# C10C5.2 – F-box domain-containing protein, Caenorhabditis elegans [Q17896]

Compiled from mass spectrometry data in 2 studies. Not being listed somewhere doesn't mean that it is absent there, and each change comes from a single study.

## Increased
- UV-B (60 mJ/cm2, 6 h) vs mock treatment [whole L1 larvae of Caenorhabditis elegans (wild type N2)]: 67× (n=5)
- UV-B (60 mJ/cm2, 6 h) vs mock treatment [whole L1 larvae of Caenorhabditis elegans lin-52(n771) mutants]: 61× (n=5)
- cisplatin (300 ug/ml, 6 h) vs untreated [1-day-old adult Caenorhabditis elegans wild-type worms]: 4× (n=4)
- cisplatin (300 ug/ml, 6 h) vs untreated, in sek-1 mutants [1-day-old adult Caenorhabditis elegans sek-1 mutant worms]: 4.2× (n=4)